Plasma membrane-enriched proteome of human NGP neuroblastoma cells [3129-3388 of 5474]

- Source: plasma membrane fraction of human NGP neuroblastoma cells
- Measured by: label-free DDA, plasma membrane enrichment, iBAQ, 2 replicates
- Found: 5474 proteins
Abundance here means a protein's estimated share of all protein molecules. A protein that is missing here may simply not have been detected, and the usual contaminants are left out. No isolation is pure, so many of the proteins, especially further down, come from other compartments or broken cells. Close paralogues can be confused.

gene	name	abundance (ppm)	found_in	known_location
CHST11	Carbohydrate sulfotransferase 11	13	1/2	Golgi
YTHDC2	3'-5' RNA helicase YTHDC2	13	2/2	cytoplasm and perinuclear region
BAG5	BAG family molecular chaperone regulator 5	13	2/2	
RNF170	E3 ubiquitin-protein ligase RNF170	13	2/2	endoplasmic reticulum
EMB	Embigin	13	2/2	cell membrane and synapse
TXNIP	Thioredoxin-interacting protein	13	2/2	cytoplasm and nucleus
XRCC3	DNA repair protein XRCC3	13	2/2	nucleus and cytoplasm
TMA16	Translation machinery-associated protein 16	13	2/2	nucleus
UBE2E2	Ubiquitin-conjugating enzyme E2 E2	13	2/2	
BABAM2	BRISC and BRCA1-A complex member 2	13	2/2	cytoplasm and nucleus
PIP4K2B	Phosphatidylinositol 5-phosphate 4-kinase type-2 beta	13	2/2	endoplasmic reticulum and cell membrane
EXOC3	Exocyst complex component 3	13	2/2	cytoplasm and perinuclear region
UXT	Protein UXT	13	1/2	cytoplasm and nucleus
SEMA4C	Semaphorin-4C	13	2/2	postsynaptic density membrane and cytoplasmic vesicle
PREPL	Prolyl endopeptidase-like	13	2/2	cytoplasm and cytosol
SH3BP4	SH3 domain-binding protein 4	13	2/2	membrane and clathrin-coated pit
SLC7A4	Cationic amino acid transporter 4	13	1/2	membrane
APOBEC3C	DNA dC->dU-editing enzyme APOBEC-3C	13	2/2	nucleus and cytoplasm
SMARCB1	SWI/SNF-related matrix-associated actin-dependent regulator of chromatin subfamily B member 1	13	2/2	nucleus
TMEM132E	Transmembrane protein 132E	13	2/2	membrane
COG5	Conserved oligomeric Golgi complex subunit 5	13	2/2	cytoplasm and cytosol
RAB43	Ras-related protein Rab-43	13	1/2	cytoplasmic vesicle and phagosome
GPAA1	GPI-anchor transamidase component GPAA1	13	2/2	endoplasmic reticulum
SLC41A3	Solute carrier family 41 member 3	13	2/2	mitochondrion
TSEN15	tRNA-splicing endonuclease subunit Sen15	13	1/2	nucleus and nucleolus
TANC2	Protein TANC2	13	2/2	cell projection and dendritic spine
PDLIM1	PDZ and LIM domain protein 1	13	1/2	cytoplasm and cytoskeleton
CNOT10	CCR4-NOT transcription complex subunit 10	13	2/2	cytoplasm and nucleus
AKAP8	A-kinase anchor protein 8	13	2/2	nucleus and nucleolus
CRLF3	Cytokine receptor-like factor 3	13	2/2	cytoplasm
C1orf21	Uncharacterized protein C1orf21	13	2/2	
ZNF622	Cytoplasmic 60S subunit biogenesis factor ZNF622	13	2/2	cytoplasm and nucleus
MBTPS2	Membrane-bound transcription factor site-2 protease	13	2/2	membrane and cytoplasm
SPART	Spartin	13	2/2	cytoplasm and midbody
COMMD5	COMM domain-containing protein 5	13	2/2	cytoplasm and nucleus
TRMT1L	tRNA (guanine(27)-N(2))-dimethyltransferase	13	2/2	nucleus and nucleolus
RB1CC1	RB1-inducible coiled-coil protein 1	13	2/2	nucleus and cytoplasm
NOP14	Nucleolar protein 14	13	2/2	nucleus and nucleolus
DDX55	ATP-dependent RNA helicase DDX55	13	2/2	nucleus and nucleoplasm
EXOC8	Exocyst complex component 8	13	2/2	cytoplasm and perinuclear region
UBXN7	UBX domain-containing protein 7	13	2/2	nucleus
CASP3	Caspase-3	13	2/2	cytoplasm
MMP15	Matrix metalloproteinase-15	13	2/2	membrane
MRPS10	Small ribosomal subunit protein uS10m	13	2/2	mitochondrion
TBC1D4	TBC1 domain family member 4	13	2/2	cytoplasm
RSPRY1	RING finger and SPRY domain-containing protein 1	13	2/2	secreted
CPPED1	Serine/threonine-protein phosphatase CPPED1	13	2/2	cytoplasm
VPS13C	Intermembrane lipid transfer protein VPS13C	13	2/2	mitochondrion and lipid droplet
USP9X	Ubiquitin carboxyl-terminal hydrolase 9X	13	2/2	cytoplasm and cytosol
ANAPC7	Anaphase-promoting complex subunit 7	12	2/2	cytoplasm and cytoskeleton
MAT2B	Methionine adenosyltransferase 2 subunit beta	12	2/2	
LEPROT	Leptin receptor gene-related protein	12	1/2	Golgi and endosome membrane
STAT1	Signal transducer and activator of transcription 1-alpha/beta	12	2/2	cytoplasm and nucleus
MRI1	Methylthioribose-1-phosphate isomerase	12	2/2	nucleus and cytoplasm
TMEM39B	Transmembrane protein 39B	12	2/2	endoplasmic reticulum
ACAA1	3-ketoacyl-CoA thiolase, peroxisomal	12	2/2	peroxisome
POLR2J3/POLR2J2/POLR2J	DNA-directed RNA polymerase II subunit RPB11-b2	12	2/2	nucleus
PLIN3	Perilipin-3	12	2/2	lipid droplet and endosome membrane
FLRT3	Leucine-rich repeat transmembrane protein FLRT3	12	2/2	cell membrane and presynaptic cell membrane
ERGIC3	Endoplasmic reticulum-Golgi intermediate compartment protein 3	12	1/2	endoplasmic reticulum and Golgi
SLC35A2	UDP-galactose translocator	12	2/2	endoplasmic reticulum and Golgi
GLB1L2	Beta-galactosidase-1-like protein 2	12	2/2	secreted
SLC25A19	Mitochondrial thiamine pyrophosphate carrier	12	2/2	mitochondrion
TUBGCP2	Gamma-tubulin complex component 2	12	2/2	cytoplasm and cytoskeleton
OSBP	Oxysterol-binding protein 1	12	2/2	cytoplasm and cytosol
MKRN2	E3 ubiquitin-protein ligase makorin-2	12	2/2	cytoplasm and nucleus
PARL	Presenilin-associated rhomboid-like protein, mitochondrial	12	2/2	mitochondrion and nucleus
RBM10	RNA-binding protein 10	12	2/2	nucleus
PPFIA1	Liprin-alpha-1	12	2/2	cytoplasm and cell cortex
RNF41	E3 ubiquitin-protein ligase NRDP1	12	2/2	
CAP2	Adenylyl cyclase-associated protein 2	12	2/2	cell membrane
STRBP	Spermatid perinuclear RNA-binding protein	12	2/2	cytoplasm
ABCC10	ATP-binding cassette sub-family C member 10	12	2/2	cell membrane and basolateral cell membrane
MYCN	N-myc proto-oncogene protein	12	2/2	nucleus
COA7	Cytochrome c oxidase assembly factor 7	12	2/2	mitochondrion
ORC5	Origin recognition complex subunit 5	12	2/2	nucleus and chromosome
UGCG	Ceramide glucosyltransferase	12	2/2	Golgi
ROBO1	Roundabout homolog 1	12	2/2	cell membrane and cell projection
GALC	Galactocerebrosidase	12	2/2	lysosome
CBARP	Voltage-dependent calcium channel beta subunit-associated regulatory protein	12	2/2	cytoplasmic vesicle and secretory vesicle
NUTF2	Nuclear transport factor 2	12	1/2	cytoplasm and cytosol
YIPF1	Protein YIPF1	12	1/2	Golgi and late endosome membrane
LRRC4B	Leucine-rich repeat-containing protein 4B	12	2/2	membrane and presynaptic cell membrane
NUP98	Nuclear pore complex protein Nup98-Nup96	12	2/2	nucleus and nuclear pore complex
AKAP17A	A-kinase anchor protein 17A	12	2/2	nucleus
SMARCAD1	SWI/SNF-related matrix-associated actin-dependent regulator of chromatin subfamily A containing DEAD/H box 1	12	2/2	nucleus and chromosome
TCF12	Transcription factor 12	12	2/2	nucleus
CNOT11	CCR4-NOT transcription complex subunit 11	12	2/2	cytoplasm and nucleus
RRM2	Ribonucleoside-diphosphate reductase subunit M2	12	2/2	cytoplasm and nucleus
NSUN5	28S rRNA (cytosine-C(5))-methyltransferase	12	2/2	nucleus and nucleolus
CCDC86	Coiled-coil domain-containing protein 86	12	2/2	nucleus and chromosome
RFFL	E3 ubiquitin-protein ligase rififylin	12	1/2	cytoplasm and cytosol
PBDC1	Protein PBDC1	12	2/2	
CCNYL1	Cyclin-Y-like protein 1	12	2/2	cell membrane
PAIP1	Polyadenylate-binding protein-interacting protein 1	12	2/2	cytoplasm
SLC27A1	Long-chain fatty acid transport protein 1	12	2/2	cell membrane and endomembrane system
RAB24	Ras-related protein Rab-24	12	2/2	cytoplasm and cytosol
TAF10	Transcription initiation factor TFIID subunit 10	12	2/2	nucleus
MRPL51	Large ribosomal subunit protein mL51	12	1/2	mitochondrion
FAM120A	Constitutive coactivator of PPAR-gamma-like protein 1	12	2/2	cytoplasm and cell membrane
GRSF1	G-rich sequence factor 1	12	2/2	mitochondrion and cytoplasm
CDV3	Protein CDV3 homolog	12	2/2	cytoplasm
DBR1	Lariat debranching enzyme	12	2/2	nucleus
FBXL12	F-box/LRR-repeat protein 12	12	2/2	
MTMR9	Myotubularin-related protein 9	12	2/2	cytoplasm and cell projection
RBM17	Splicing factor 45	12	2/2	nucleus
ARIH2	E3 ubiquitin-protein ligase ARIH2	12	2/2	nucleus and cytoplasm
CHRNA3	Neuronal acetylcholine receptor subunit alpha-3	12	2/2	synaptic cell membrane and cell membrane
VANGL2	Vang-like protein 2	12	2/2	cell membrane
NDUFS4	NADH dehydrogenase [ubiquinone] iron-sulfur protein 4, mitochondrial	12	1/2	mitochondrion
TRIM46	Tripartite motif-containing protein 46	12	2/2	cell projection and axon
SLCO3A1	Solute carrier organic anion transporter family member 3A1	12	2/2	basolateral cell membrane and apical cell membrane
BCCIP	BRCA2 and CDKN1A-interacting protein	12	2/2	nucleus and cytoplasm
ETNK1	Ethanolamine kinase 1	12	2/2	cytoplasm
DIS3	Exosome complex exonuclease RRP44	12	2/2	cytoplasm and nucleus
SPC24	Kinetochore protein Spc24	12	2/2	nucleus and chromosome
SLC2A6	Solute carrier family 2, facilitated glucose transporter member 6	12	2/2	lysosome
GSKIP	GSK3B-interacting protein	12	1/2	cytoplasm and nucleus
PPP1R14B	Protein phosphatase 1 regulatory subunit 14B	12	1/2	cytoplasm
SRSF6	Serine/arginine-rich splicing factor 6	12	2/2	nucleus
GNL3L	Guanine nucleotide-binding protein-like 3-like protein	12	2/2	nucleus and nucleolus
FAM234A	Protein FAM234A	12	2/2	membrane
MFAP1	Microfibrillar-associated protein 1	12	2/2	nucleus
PKP4	Plakophilin-4	12	2/2	cell junction and desmosome
FMR1	Fragile X messenger ribonucleoprotein 1	12	2/2	cytoplasm and cytoplasmic ribonucleoprotein granule
PSME2	Proteasome activator complex subunit 2	12	2/2	
MPP3	MAGUK p55 subfamily member 3	12	2/2	cell membrane and apical cell membrane
NARS2	Asparaginyl-tRNA synthetase	12	2/2	mitochondrion
TBK1	Serine/threonine-protein kinase TBK1	12	2/2	cytoplasm
DPH5	Diphthine methyl ester synthase	12	2/2	
EI24	Etoposide-induced protein 2.4 homolog	12	2/2	nucleus and cytoplasm
SORT1	Sortilin	12	2/2	Golgi and endosome membrane
NECAP1	Adaptin ear-binding coat-associated protein 1	12	2/2	cytoplasmic vesicle and clathrin-coated vesicle membrane
WRAP53	Telomerase Cajal body protein 1	12	2/2	nucleus and cajal body
PGM3	Phosphoacetylglucosamine mutase	12	2/2	
DNAJB12	DnaJ homolog subfamily B member 12	12	2/2	endoplasmic reticulum and nucleus
B3GALT6	Beta-1,3-galactosyltransferase 6	12	2/2	Golgi
VCL	Vinculin	12	2/2	cell membrane and cell junction
SLC36A1	Proton-coupled amino acid transporter 1	12	2/2	cell membrane and apical cell membrane
DICER1	Endoribonuclease Dicer	12	2/2	cytoplasm and perinuclear region
DTNB	Dystrobrevin beta	12	2/2	cytoplasm and postsynaptic density
TMEM179B	Transmembrane protein 179B	12	2/2	membrane
SS18L1	Calcium-responsive transactivator	12	1/2	nucleus and chromosome
SMPD1	Sphingomyelin phosphodiesterase	12	2/2	lysosome and lipid droplet
SPPL2B	Signal peptide peptidase-like 2B	12	2/2	cell membrane and Golgi
LRRC8C	Volume-regulated anion channel subunit LRRC8C	11	2/2	cell membrane and endoplasmic reticulum
SVOP	Synaptic vesicle 2-related protein	11	2/2	cytoplasmic vesicle and secretory vesicle
NCBP2AS2	Protein NCBP2AS2	11	1/2	
NCBP3	Nuclear cap-binding protein subunit 3	11	2/2	nucleus and cytoplasm
HS1BP3	HCLS1-binding protein 3	11	2/2	
CPSF2	Cleavage and polyadenylation specificity factor subunit 2	11	2/2	nucleus
EEF1AKMT4/EEF1AKMT4-ECE2	EEF1A lysine methyltransferase 4	11	2/2	
DPYSL4	Dihydropyrimidinase-related protein 4	11	2/2	cytoplasm
CWC27	Spliceosome-associated protein CWC27 homolog	11	2/2	nucleus
TMED8	Protein TMED8	11	2/2	
FADD	FAS-associated death domain protein	11	2/2	cytoplasm
HSPA4L	Heat shock 70 kDa protein 4L	11	2/2	cytoplasm and nucleus
EDC3	Enhancer of mRNA-decapping protein 3	11	2/2	cytoplasm and p-body
CCDC88A	Girdin	11	2/2	cell membrane and cytoplasm
GLE1	mRNA export factor GLE1	11	1/2	nucleus and cytoplasm
OCIAD2	OCIA domain-containing protein 2	11	2/2	endosome and mitochondrion
ZNF578/ZNF808	Zinc finger protein 578	11	2/2	nucleus
AMPD2	AMP deaminase 2	11	2/2	
TBP	TATA-box-binding protein	11	2/2	nucleus
CLVS2	Clavesin-2	11	2/2	Golgi and cytoplasmic vesicle
ST3GAL6	Type 2 lactosamine alpha-2,3-sialyltransferase	11	2/2	Golgi
MRPS9	Small ribosomal subunit protein uS9m	11	2/2	mitochondrion
NRSN2	Neurensin-2	11	2/2	membrane
KCNH2	Voltage-gated inwardly rectifying potassium channel KCNH2	11	2/2	cell membrane
BRCC3	Lys-63-specific deubiquitinase BRCC36	11	2/2	nucleus and cytoplasm
PDGFRA	Platelet-derived growth factor receptor alpha	11	2/2	cell membrane and cell projection
GNPAT	Dihydroxyacetone phosphate acyltransferase	11	2/2	peroxisome
TFIP11	Tuftelin-interacting protein 11	11	2/2	cytoplasm and nucleus
OGFOD1	Prolyl 3-hydroxylase OGFOD1	11	2/2	cytoplasm and nucleus
SLK	STE20-like serine/threonine-protein kinase	11	2/2	cytoplasm
LIMD2	LIM domain-containing protein 2	11	2/2	cytoplasm and nucleus
ERCC3	General transcription and DNA repair factor IIH helicase/translocase subunit XPB	11	2/2	nucleus
CELF3	CUGBP Elav-like family member 3	11	2/2	nucleus and cytoplasm
RNF40	E3 ubiquitin-protein ligase BRE1B	11	2/2	nucleus
MORF4L1	Mortality factor 4-like protein 1	11	2/2	nucleus
BMPR1A	Bone morphogenetic protein receptor type-1A	11	2/2	cell membrane and cell surface
TOP2A	DNA topoisomerase 2-alpha	11	2/2	cytoplasm and nucleus
ATAD3B	ATPase family AAA domain-containing protein 3B	11	2/2	mitochondrion
SLC20A1	Sodium-dependent phosphate transporter 1	11	2/2	cell membrane
PUS1	Pseudouridylate synthase 1 homolog	11	2/2	mitochondrion and nucleus
VPS11	Vacuolar protein sorting-associated protein 11 homolog	11	2/2	endosome and late endosome membrane
POLR3D	DNA-directed RNA polymerase III subunit RPC4	11	2/2	nucleus
NOB1	RNA-binding protein NOB1	11	2/2	nucleus
SLC30A5	Proton-coupled zinc antiporter SLC30A5	11	2/2	Golgi and cytoplasmic vesicle
PPP1R16A	Protein phosphatase 1 regulatory subunit 16A	11	2/2	cell membrane
MED4	Mediator of RNA polymerase II transcription subunit 4	11	2/2	nucleus
BIRC6	Dual E2 ubiquitin-conjugating enzyme/E3 ubiquitin-protein ligase BIRC6	11	2/2	Golgi and endosome
TMEM126A	Transmembrane protein 126A	11	1/2	mitochondrion
DNAJC19	Mitochondrial import inner membrane translocase subunit TIM14	11	1/2	mitochondrion
PXMP2	Peroxisomal membrane protein 2	11	1/2	peroxisome
KIN	DNA/RNA-binding protein KIN17	11	2/2	nucleus and cytoplasm
TRIM3	Tripartite motif-containing protein 3	11	2/2	cytoplasm and early endosome
NOMO2/NOMO3	BOS complex subunit NOMO2	11	2/2	endoplasmic reticulum
MARCHF9/MARCHF4	E3 ubiquitin-protein ligase MARCHF9	11	2/2	Golgi and lysosome
VPS52	Vacuolar protein sorting-associated protein 52 homolog	11	2/2	Golgi and endosome membrane
RETREG2	Reticulophagy regulator 2	11	2/2	endoplasmic reticulum
DCP1A	mRNA-decapping enzyme 1A	11	2/2	cytoplasm and p-body
LZTR1	Leucine-zipper-like transcriptional regulator 1	11	2/2	endomembrane system and recycling endosome
POLR1E	DNA-directed RNA polymerase I subunit RPA49	11	2/2	nucleus and nucleolus
IK	Protein Red	11	2/2	nucleus and nucleoplasm
TTC8	Tetratricopeptide repeat protein 8	11	2/2	cytoplasm and cytoskeleton
ASCC3	Activating signal cointegrator 1 complex subunit 3	11	2/2	nucleus and cytoplasm
DDX24	ATP-dependent RNA helicase DDX24	11	2/2	cytoplasm and nucleus
MRPS34	Small ribosomal subunit protein mS34	11	2/2	mitochondrion
NELFB	Negative elongation factor B	11	2/2	nucleus
GDF15	Growth/differentiation factor 15	11	2/2	secreted
GRIPAP1	GRIP1-associated protein 1	11	2/2	early endosome membrane and recycling endosome membrane
RBM15B	Putative RNA-binding protein 15B	11	2/2	nucleus and nucleoplasm
TNIK	TRAF2 and NCK-interacting protein kinase	11	2/2	nucleus and cytoplasm
SMPD4	Sphingomyelin phosphodiesterase 4	11	2/2	endoplasmic reticulum and Golgi
FAM91A1	Protein FAM91A1	11	2/2	Golgi and cytoplasmic vesicle
GLRX5	Glutaredoxin-related protein 5, mitochondrial	11	1/2	mitochondrion
MED17	Mediator of RNA polymerase II transcription subunit 17	11	2/2	nucleus
SSBP1	Single-stranded DNA-binding protein, mitochondrial	11	2/2	mitochondrion
SUCLG1	Succinate--CoA ligase [ADP/GDP-forming] subunit alpha, mitochondrial	11	2/2	mitochondrion
PPP2R1B	Serine/threonine-protein phosphatase 2A 65 kDa regulatory subunit A beta isoform	11	2/2	
PYCR2	Pyrroline-5-carboxylate reductase 2	11	2/2	cytoplasm and mitochondrion
CELF2	CUGBP Elav-like family member 2	11	2/2	nucleus and cytoplasm
FAM241A	Uncharacterized protein FAM241A	11	1/2	membrane
RPTOR	Regulatory-associated protein of mTOR	11	2/2	lysosome and cytoplasm
GPN1	GPN-loop GTPase 1	11	2/2	cytoplasm and nucleus
CMAS	N-acylneuraminate cytidylyltransferase	11	2/2	nucleus
GPD1L	Glycerol-3-phosphate dehydrogenase 1-like protein	11	2/2	cytoplasm
ITGA4	Integrin alpha-4	11	2/2	membrane
HMGCS1	Hydroxymethylglutaryl-CoA synthase, cytoplasmic	11	2/2	cytoplasm
CAAP1	Caspase activity and apoptosis inhibitor 1	11	2/2	
CAMK1D	Calcium/calmodulin-dependent protein kinase type 1D	11	2/2	cytoplasm and nucleus
USP30	Ubiquitin carboxyl-terminal hydrolase 30	11	2/2	mitochondrion
CCDC90B	Coiled-coil domain-containing protein 90B, mitochondrial	10	2/2	mitochondrion
SMAP2	Stromal membrane-associated protein 2	10	1/2	cytoplasm
MRPL41	Large ribosomal subunit protein mL41	10	1/2	mitochondrion
DAG1	Dystroglycan 1	10	2/2	secreted and extracellular space
RUNDC3A	RUN domain-containing protein 3A	10	2/2	
TRIO	Triple functional domain protein	10	2/2	cytoplasm and cell projection
WDR5	WD repeat-containing protein 5	10	2/2	nucleus
MACROD1	ADP-ribose glycohydrolase MACROD1	10	2/2	nucleus
ORC2	Origin recognition complex subunit 2	10	2/2	nucleus
RPF1	Ribosome production factor 1	10	2/2	nucleus and nucleolus
ECE1	Endothelin-converting enzyme 1	10	2/2	cell membrane
AP1S2	AP-1 complex subunit sigma-2	10	2/2	Golgi and cytoplasmic vesicle membrane
DGKB	Diacylglycerol kinase beta	10	2/2	postsynaptic cell membrane and cell membrane
HADH	Hydroxyacyl-coenzyme A dehydrogenase, mitochondrial	10	2/2	mitochondrion
ANKRD13A	Ankyrin repeat domain-containing protein 13A	10	2/2	cell membrane and late endosome
HERPUD1	Homocysteine-responsive endoplasmic reticulum-resident ubiquitin-like domain member 1 protein	10	2/2	endoplasmic reticulum
STRN	Striatin	10	2/2	cytoplasm and membrane
SDHD	Succinate dehydrogenase [ubiquinone] cytochrome b small subunit, mitochondrial	10	1/2	mitochondrion
TRMT10C	tRNA methyltransferase 10 homolog C	10	2/2	mitochondrion
TERF2IP	Telomeric repeat-binding factor 2-interacting protein 1	10	2/2	nucleus and cytoplasm
RIMOC1	RAB7A-interacting MON1-CCZ1 complex subunit 1	10	2/2	cytoplasm and cytosol
GTF3C5	General transcription factor 3C polypeptide 5	10	2/2	nucleus
COL6A1	Collagen alpha-1(VI) chain	10	2/2	secreted and extracellular space
TPRKB	EKC/KEOPS complex subunit TPRKB	10	2/2	cytoplasm and cytosol
FAHD1	Oxaloacetate tautomerase FAHD1, mitochondrial	10	2/2	mitochondrion and cytoplasm
GGH	Gamma-glutamyl hydrolase	10	2/2	secreted and extracellular space
POLR3C	DNA-directed RNA polymerase III subunit RPC3	10	2/2	nucleus